== rplQ (Large ribosomal subunit protein bL17), Pseudomonas aeruginosa ==

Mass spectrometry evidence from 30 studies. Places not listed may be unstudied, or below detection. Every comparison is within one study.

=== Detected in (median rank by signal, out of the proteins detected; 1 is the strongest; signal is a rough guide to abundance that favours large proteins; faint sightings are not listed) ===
• cultured cells (Pseudomonas aeruginosa with Pseudomonas phage WCHPA-P1) [rank 32 of 3400 (1 study)]
• intracellular in epithelial cells (Pseudomonas aeruginosa with Homo sapiens) [rank 54 of 4200 (1 study)]
• cultured cells (Pseudomonas aeruginosa with Pseudomonas phage phiKZ) [rank 53 of 3000 (2 studies, 52 to 54)]
• cultured cells [rank 92 of 2600 (21 studies, middle half 51 to 190)]

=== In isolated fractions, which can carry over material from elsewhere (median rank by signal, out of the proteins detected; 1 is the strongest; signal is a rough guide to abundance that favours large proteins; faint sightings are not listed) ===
• cultured cells, soluble fraction [rank 41 of 2200 (1 study)]
• cultured cells, extracellular vesicles [rank 42 of 1500 (2 studies, 13 to 70)]
• cultured cells, membranes [rank 68 of 2000 (2 studies, 49 to 87)]
• cultured cells, polyphosphate granule-enriched pellet [rank 130 of 720 (1 study)]

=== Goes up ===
• SsoPox W263I lactonase vs inactive SsoPox 5A8, in Pseudomonas aeruginosa PA14 cultures: 3.2-fold (n=4)
• SsoPox W263I plus GcL lactonases vs inactive SsoPox 5A8, in Pseudomonas aeruginosa PA14 cultures: 2.7-fold (n=4)
• nutrient-replete growth vs 48 h nitrogen starvation, in Pseudomonas aeruginosa UCBPP-PA14 cells in MOPS minimal medium: 4.9-fold (n=4)
• 3 h vs 1 h of growth, in Pseudomonas aeruginosa PA14 liquid cultures: 2.4-fold (n=4)

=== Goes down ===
• 10 h vs 1 h of growth, in Pseudomonas aeruginosa PA14 liquid cultures: 1.6-fold (n=4)

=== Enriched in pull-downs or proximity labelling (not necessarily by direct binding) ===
• heme probe IW39 vs DMSO, cells grown in minimal medium, in probe-labelled, biotin-enriched proteins from Pseudomonas aeruginosa PAO1 cells: 2.2-fold (n=4)